# Caenorhabditis elegans Phospholipid/glycerol acyltransferase domain-containing protein (CELE_Y38C1AA.1)

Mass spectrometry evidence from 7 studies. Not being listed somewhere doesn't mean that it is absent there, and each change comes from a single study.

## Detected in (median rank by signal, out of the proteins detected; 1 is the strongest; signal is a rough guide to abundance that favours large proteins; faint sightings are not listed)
* whole body: no. 2700 of 5200 (2 studies, 2600 to 2800)
* young adult: no. 2900 of 4900 (1 study)
* whole animal: no. 4200 of 6000 (1 study)

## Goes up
* day 6 vs day 0, wild type [insoluble protein aggregates from Caenorhabditis elegans]: 2.3x (n=3)

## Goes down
* UV-B (60 mJ/cm2, 6 h) vs mock treatment [whole L1 larvae of Caenorhabditis elegans (wild type N2)]: 1.8x (n=5)
* UV-B (60 mJ/cm2, 6 h) vs mock treatment [whole L1 larvae of Caenorhabditis elegans lin-52(n771) mutants]: 1.6x (n=5)
* added Sip1 vs no added chaperone [insoluble fraction of lysate from non-synchronized hsp-17 deletion Caenorhabditis elegans heated at 37 °C]: 2x (n=4)